## Proteome of human JeKo-1 mantle cell lymphoma cells carrying a non-targeting CRISPR activation guide (1 to 251 of 5529)

JeKo-1 is a human mantle cell lymphoma line of B-cell origin that expresses CD19. These cells carry a CRISPR activation system, in which a catalytically dead Cas9 fused to transcriptional activators is steered to promoters by a guide RNA. Here the guide is non-targeting, so the cells are the baseline for comparisons with gene activation and with CAR-T cell co-culture.

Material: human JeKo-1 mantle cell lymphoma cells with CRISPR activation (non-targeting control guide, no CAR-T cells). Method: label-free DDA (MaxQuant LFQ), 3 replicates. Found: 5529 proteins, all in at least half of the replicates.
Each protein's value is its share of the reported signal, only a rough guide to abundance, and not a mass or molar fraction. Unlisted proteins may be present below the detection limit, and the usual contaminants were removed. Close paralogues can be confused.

| gene | protein | abundance (ppm) |
| --- | --- | --- |
| ACTG1 | Actin, cytoplasmic 2 | 16000 |
| HSP90AB1 | Heat shock protein HSP 90-beta | 14000 |
| H2BC4/H2BC14/H2BC15/… | Histone H2B type 1-C/E/F/G/I | 9800 |
| GAPDH | Glyceraldehyde-3-phosphate dehydrogenase | 9700 |
| ENO1 | Alpha-enolase | 9000 |
| EEF2 | Elongation factor 2 | 9000 |
| H4C1 | Histone H4 | 8400 |
| H2AC14/H2AC12/H2AC11/… | Histone H2A type 1-J | 7800 |
| EEF1A1/EEF1A1P5 | Elongation factor 1-alpha 1 | 7600 |
| TUBA1B | Tubulin alpha-1B chain | 7200 |
| H3C15 | Histone H3.2 | 7000 |
| HNRNPA2B1 | Heterogeneous nuclear ribonucleoproteins A2/B1 | 6500 |
| HSPD1 | 60 kDa heat shock protein, mitochondrial | 6300 |
| TUBB4B | Tubulin beta-4B chain | 6300 |
| HSPA8 | Heat shock cognate 71 kDa protein | 5900 |
| ALDOA | Fructose-bisphosphate aldolase A | 5800 |
| LDHA | L-lactate dehydrogenase A chain | 5800 |
| LCP1 | Plastin-2 | 5500 |
| NCL | Nucleolin | 5100 |
| PKM | Pyruvate kinase PKM | 5100 |
| HSP90AA1 | Heat shock protein HSP 90-alpha | 4800 |
| CFL1 | Cofilin-1 | 4600 |
| PPIA | Peptidyl-prolyl cis-trans isomerase A | 4400 |
| SHMT2 | Serine hydroxymethyltransferase, mitochondrial | 4400 |
| FASN | Fatty acid synthase | 4300 |
| HNRNPU | Heterogeneous nuclear ribonucleoprotein U | 4200 |
| H1-2 | Histone H1.2 | 4100 |
| TPI1 | Triosephosphate isomerase | 3800 |
| H1-5 | Histone H1.5 | 3700 |
| HNRNPK | Heterogeneous nuclear ribonucleoprotein K | 3700 |
| NME2 | Nucleoside diphosphate kinase B | 3600 |
| PGK1 | Phosphoglycerate kinase 1 | 3500 |
| HNRNPA1/HNRNPA1L2/HNRNPA1L3 | Heterogeneous nuclear ribonucleoprotein A1 | 3400 |
| NPM1 | Nucleophosmin | 3300 |
| UBA1 | Ubiquitin-like modifier-activating enzyme 1 | 3200 |
| XRCC5 | X-ray repair cross-complementing protein 5 | 3200 |
| EIF4A1 | Eukaryotic initiation factor 4A-I | 3200 |
| CORO1A | Coronin-1A | 3100 |
| DHX9 | ATP-dependent RNA helicase A | 3100 |
| PRKDC | DNA-dependent protein kinase catalytic subunit | 3000 |
| CLTC | Clathrin heavy chain 1 | 2900 |
| EEF1G | Elongation factor 1-gamma | 2900 |
| HMGB1/HMGB1P1 | High mobility group protein B1 | 2900 |
| PFN1 | Profilin-1 | 2800 |
| AHCY | Adenosylhomocysteinase | 2800 |
| RPS4X | Small ribosomal subunit protein eS4, X isoform | 2800 |
| VCP | Transitional endoplasmic reticulum ATPase | 2800 |
| SPTAN1 | Spectrin alpha chain, non-erythrocytic 1 | 2800 |
| HSPA9 | Stress-70 protein, mitochondrial | 2800 |
| YWHAE | 14-3-3 protein epsilon | 2700 |
| STIP1 | Stress-induced-phosphoprotein 1 | 2700 |
| LRPPRC | Leucine-rich PPR motif-containing protein, mitochondrial | 2700 |
| ATP5F1A | ATP synthase F(1) complex subunit alpha, mitochondrial | 2600 |
| LDHB | L-lactate dehydrogenase B chain | 2600 |
| RPL6 | Large ribosomal subunit protein eL6 | 2600 |
| HNRNPC | Heterogeneous nuclear ribonucleoproteins C1/C2 | 2500 |
| TKT | Transketolase | 2500 |
| SPTBN1 | Spectrin beta chain, non-erythrocytic 1 | 2500 |
| SLC25A5 | ADP/ATP translocase 2 | 2500 |
| RPL3 | Large ribosomal subunit protein uL3 | 2500 |
| MDH2 | Malate dehydrogenase, mitochondrial | 2400 |
| MSN | Moesin | 2400 |
| RPS27A | Ubiquitin-ribosomal protein eS31 fusion protein | 2400 |
| HNRNPM | Heterogeneous nuclear ribonucleoprotein M | 2400 |
| GDI2 | Rab GDP dissociation inhibitor beta | 2400 |
| RAN | GTP-binding nuclear protein Ran | 2300 |
| VIM | Vimentin | 2300 |
| PGD | 6-phosphogluconate dehydrogenase, decarboxylating | 2300 |
| MTHFD1 | C-1-tetrahydrofolate synthase, cytoplasmic | 2300 |
| LMNB1 | Lamin-B1 | 2300 |
| DYNC1H1 | Cytoplasmic dynein 1 heavy chain 1 | 2300 |
| RPS3A | Small ribosomal subunit protein eS1 | 2300 |
| PRDX2 | Peroxiredoxin-2 | 2200 |
| RPL4 | Large ribosomal subunit protein uL4 | 2200 |
| PRDX1 | Peroxiredoxin-1 | 2200 |
| HSPA5 | Endoplasmic reticulum chaperone BiP | 2200 |
| ATIC | Bifunctional purine biosynthesis protein ATIC | 2200 |
| CCT8 | T-complex protein 1 subunit theta | 2100 |
| ATP5F1B | ATP synthase F(1) complex subunit beta, mitochondrial | 2100 |
| XRCC6 | X-ray repair cross-complementing protein 6 | 2100 |
| MYH9 | Myosin-9 | 2000 |
| DDX5 | Probable ATP-dependent RNA helicase DDX5 | 2000 |
| RPL7A | Large ribosomal subunit protein eL8 | 2000 |
| HNRNPD | Heterogeneous nuclear ribonucleoprotein D0 | 2000 |
| SET | Protein SET | 1900 |
| NONO | Non-POU domain-containing octamer-binding protein | 1900 |
| RPS2 | Small ribosomal subunit protein uS5 | 1900 |
| PARP1 | Poly [ADP-ribose] polymerase 1 | 1900 |
| KPNB1 | Importin subunit beta-1 | 1900 |
| ILF3 | Interleukin enhancer-binding factor 3 | 1900 |
| MATR3 | Matrin-3 | 1900 |
| PARK7 | Parkinson disease protein 7 | 1900 |
| RPS3 | Small ribosomal subunit protein uS3 | 1900 |
| RPL7 | Large ribosomal subunit protein uL30 | 1800 |
| TLN1 | Talin-1 | 1800 |
| PHB1 | Prohibitin 1 | 1800 |
| RPS9 | Small ribosomal subunit protein uS4 | 1700 |
| EEF1D | Elongation factor 1-delta | 1700 |
| DDX39B | Spliceosome RNA helicase DDX39B | 1700 |
| HSP90B1 | Endoplasmin | 1700 |
| SNRNP200 | U5 small nuclear ribonucleoprotein 200 kDa helicase | 1700 |
| EIF3A | Eukaryotic translation initiation factor 3 subunit A | 1700 |
| TPM3 | Tropomyosin alpha-3 chain | 1700 |
| GSTP1 | Glutathione S-transferase P | 1700 |
| CCT2 | T-complex protein 1 subunit beta | 1700 |
| GCN1 | Stalled ribosome sensor GCN1 | 1600 |
| TCP1 | T-complex protein 1 subunit alpha | 1600 |
| CCT5 | T-complex protein 1 subunit epsilon | 1600 |
| RPS11 | Small ribosomal subunit protein uS17 | 1600 |
| H2AZ2/H2AZ1 | Histone H2A.V | 1600 |
| TUFM | Elongation factor Tu, mitochondrial | 1600 |
| TUBB | Tubulin beta chain | 1600 |
| SFPQ | Splicing factor, proline- and glutamine-rich | 1600 |
| RPS8 | Small ribosomal subunit protein eS8 | 1600 |
| DDX21 | Nucleolar RNA helicase 2 | 1600 |
| PTGES3 | Prostaglandin E synthase 3 | 1600 |
| RPLP0 | Large ribosomal subunit protein uL10 | 1600 |
| HNRNPF | Heterogeneous nuclear ribonucleoprotein F | 1600 |
| AARS1 | Alanine--tRNA ligase, cytoplasmic | 1600 |
| PAICS | Bifunctional phosphoribosylaminoimidazole carboxylase/phosphoribosylaminoimidazole succinocarboxamide synthetase | 1600 |
| RACK1 | Small ribosomal subunit protein RACK1 | 1600 |
| YWHAZ | 14-3-3 protein zeta/delta | 1500 |
| CSE1L | Exportin-2 | 1500 |
| P4HB | Protein disulfide-isomerase | 1500 |
| STMN1 | Stathmin | 1500 |
| RPL15 | Large ribosomal subunit protein eL15 | 1500 |
| RPL13 | Large ribosomal subunit protein eL13 | 1500 |
| CCT6A | T-complex protein 1 subunit zeta | 1500 |
| PHB2 | Prohibitin-2 | 1500 |
| HNRNPA3 | Heterogeneous nuclear ribonucleoprotein A3 | 1500 |
| TALDO1 | Transaldolase | 1500 |
| DARS1 | Aspartate--tRNA ligase, cytoplasmic | 1400 |
| GANAB | Neutral alpha-glucosidase AB | 1400 |
| RPS18 | Small ribosomal subunit protein uS13 | 1400 |
| CCT4 | T-complex protein 1 subunit delta | 1400 |
| PSME1 | Proteasome activator complex subunit 1 | 1400 |
| HNRNPH1 | Heterogeneous nuclear ribonucleoprotein H | 1400 |
| PDIA3 | Protein disulfide-isomerase A3 | 1400 |
| HNRNPL | Heterogeneous nuclear ribonucleoprotein L | 1400 |
| MCM6 | DNA replication licensing factor MCM6 | 1400 |
| HMGB2 | High mobility group protein B2 | 1400 |
| PTBP1 | Polypyrimidine tract-binding protein 1 | 1400 |
| HSPH1 | Heat shock protein 105 kDa | 1400 |
| ST13/ST13P5/ST13P4 | Hsc70-interacting protein | 1400 |
| CCT3 | T-complex protein 1 subunit gamma | 1400 |
| FKBP4 | Peptidyl-prolyl cis-trans isomerase FKBP4 | 1400 |
| PGAM1 | Phosphoglycerate mutase 1 | 1400 |
| EIF5A/EIF5AL1/EIF5A2 | Eukaryotic translation initiation factor 5A-1 | 1400 |
| RPSA | Small ribosomal subunit protein uS2 | 1400 |
| RPS6 | Small ribosomal subunit protein eS6 | 1300 |
| PCBP1 | Poly(rC)-binding protein 1 | 1300 |
| RPS16 | Small ribosomal subunit protein uS9 | 1300 |
| RANBP1 | Ran-specific GTPase-activating protein | 1300 |
| MCM3 | DNA replication licensing factor MCM3 | 1300 |
| PRPF8 | Pre-mRNA-processing-splicing factor 8 | 1300 |
| KHSRP | Far upstream element-binding protein 2 | 1300 |
| RPL8 | Large ribosomal subunit protein uL2 | 1300 |
| ACO2 | Aconitate hydratase, mitochondrial | 1300 |
| CCT7 | T-complex protein 1 subunit eta | 1300 |
| IMPDH2 | Inosine-5'-monophosphate dehydrogenase 2 | 1300 |
| PCNA | Proliferating cell nuclear antigen | 1300 |
| NUDC | Nuclear migration protein nudC | 1300 |
| PRDX6 | Peroxiredoxin-6 | 1300 |
| EPRS1 | Bifunctional glutamate/proline--tRNA ligase | 1300 |
| EIF4A3 | Eukaryotic initiation factor 4A-III | 1200 |
| GPI | Glucose-6-phosphate isomerase | 1200 |
| TOP1 | DNA topoisomerase 1 | 1200 |
| RPS12 | Small ribosomal subunit protein eS12 | 1200 |
| PTMA | Prothymosin alpha | 1200 |
| PHGDH | D-3-phosphoglycerate dehydrogenase | 1200 |
| RPLP2 | Large ribosomal subunit protein P2 | 1200 |
| RPL5 | Large ribosomal subunit protein uL18 | 1200 |
| HNRNPR | Heterogeneous nuclear ribonucleoprotein R | 1200 |
| RCC2 | Protein RCC2 | 1200 |
| YWHAG | 14-3-3 protein gamma | 1200 |
| RPS7 | Small ribosomal subunit protein eS7 | 1200 |
| GARS1 | Glycine--tRNA ligase | 1200 |
| HSPA4 | Heat shock 70 kDa protein 4 | 1200 |
| NUMA1 | Nuclear mitotic apparatus protein 1 | 1200 |
| NOLC1 | Nucleolar and coiled-body phosphoprotein 1 | 1200 |
| TXN | Thioredoxin | 1200 |
| VARS1 | Valine--tRNA ligase | 1200 |
| RPL10 | Large ribosomal subunit protein uL16 | 1200 |
| RPL18A | Large ribosomal subunit protein eL20 | 1200 |
| CALR | Calreticulin | 1200 |
| MCM2 | DNA replication licensing factor MCM2 | 1200 |
| CAD | Multifunctional protein CAD | 1100 |
| PABPC1/PABPC3 | Polyadenylate-binding protein 1 | 1100 |
| IFI16 | Gamma-interferon-inducible protein 16 | 1100 |
| IDH2 | Isocitrate dehydrogenase [NADP], mitochondrial | 1100 |
| PPA1 | Inorganic pyrophosphatase | 1100 |
| RPL18 | Large ribosomal subunit protein eL18 | 1100 |
| RPL10A | Large ribosomal subunit protein uL1 | 1100 |
| PA2G4 | Proliferation-associated protein 2G4 | 1100 |
| TRIM28 | Transcription intermediary factor 1-beta | 1100 |
| ANXA5 | Annexin A5 | 1100 |
| ARHGDIB | Rho GDP-dissociation inhibitor 2 | 1100 |
| RPS5 | Small ribosomal subunit protein uS7 | 1100 |
| PSME2 | Proteasome activator complex subunit 2 | 1100 |
| RPL28 | Large ribosomal subunit protein eL28 | 1100 |
| RPS19 | Small ribosomal subunit protein eS19 | 1100 |
| EIF2S3/EIF2S3B | Eukaryotic translation initiation factor 2 subunit 3 | 1000 |
| ANP32A | Acidic leucine-rich nuclear phosphoprotein 32 family member A | 1000 |
| PRPF19 | Pre-mRNA-processing factor 19 | 1000 |
| ANXA2/ANXA2P2 | Annexin A2 | 1000 |
| RPL12 | Large ribosomal subunit protein uL11 | 1000 |
| NAA15 | N-alpha-acetyltransferase 15, NatA auxiliary subunit | 1000 |
| PDIA4 | Protein disulfide-isomerase A4 | 1000 |
| NAP1L1 | Nucleosome assembly protein 1-like 1 | 1000 |
| YARS1 | Tyrosine--tRNA ligase, cytoplasmic | 1000 |
| IARS1 | Isoleucine--tRNA ligase, cytoplasmic | 1000 |
| ABCE1 | ATP-binding cassette sub-family E member 1 | 1000 |
| VDAC1 | Non-selective voltage-gated ion channel VDAC1 | 1000 |
| ACLY | ATP-citrate synthase | 990 |
| WARS1 | Tryptophan--tRNA ligase, cytoplasmic | 990 |
| RPS13 | Small ribosomal subunit protein uS15 | 980 |
| SND1 | Staphylococcal nuclease domain-containing protein 1 | 980 |
| PPP2R1A | Serine/threonine-protein phosphatase 2A 65 kDa regulatory subunit A alpha isoform | 980 |
| MCM4 | DNA replication licensing factor MCM4 | 980 |
| HNRNPA0 | Heterogeneous nuclear ribonucleoprotein A0 | 970 |
| SWAP70 | Switch-associated protein 70 | 970 |
| RPL32 | Large ribosomal subunit protein eL32 | 960 |
| DDB1 | DNA damage-binding protein 1 | 960 |
| RPL11 | Large ribosomal subunit protein uL5 | 960 |
| YWHAQ | 14-3-3 protein theta | 960 |
| YWHAB | 14-3-3 protein beta/alpha | 960 |
| NOP56 | Nucleolar protein 56 | 950 |
| KARS1 | Lysine--tRNA ligase | 950 |
| PSMD2 | 26S proteasome non-ATPase regulatory subunit 2 | 950 |
| MCM7 | DNA replication licensing factor MCM7 | 950 |
| EIF3C/EIF3CL | Eukaryotic translation initiation factor 3 subunit C | 940 |
| MCM5 | DNA replication licensing factor MCM5 | 940 |
| GART | Trifunctional purine biosynthetic protein adenosine-3 | 940 |
| LARS1 | Leucine--tRNA ligase, cytoplasmic | 930 |
| PPIB | Peptidyl-prolyl cis-trans isomerase B | 930 |
| IQGAP1 | Ras GTPase-activating-like protein IQGAP1 | 930 |
| SEPTIN9 | Septin-9 | 920 |
| RPL13A | Large ribosomal subunit protein uL13 | 920 |
| VDAC2 | Non-selective voltage-gated ion channel VDAC2 | 920 |
| PDLIM1 | PDZ and LIM domain protein 1 | 920 |
| ILF2 | Interleukin enhancer-binding factor 2 | 910 |
| RPL27 | Large ribosomal subunit protein eL27 | 910 |
| EIF3B | Eukaryotic translation initiation factor 3 subunit B | 910 |
| LTA4H | Leukotriene A-4 hydrolase | 900 |
| RPL26 | Large ribosomal subunit protein uL24 | 880 |
| CANX | Calnexin | 880 |
| TAGLN2 | Transgelin-2 | 880 |
| RPL17 | Large ribosomal subunit protein uL22 | 870 |
| CACYBP | Calcyclin-binding protein | 870 |
| SUPT16H | FACT complex subunit SPT16 | 870 |
| MDH1 | Malate dehydrogenase, cytoplasmic | 860 |

Abundant cytoskeletal, glycolytic, chaperone and histone proteins lead the list, as expected for a fast-growing cell line. Leukocyte proteins such as plastin-2 (LCP1) and coronin-1A rank high, and TCL1A, which is typical of B-cell lymphomas, is also detected.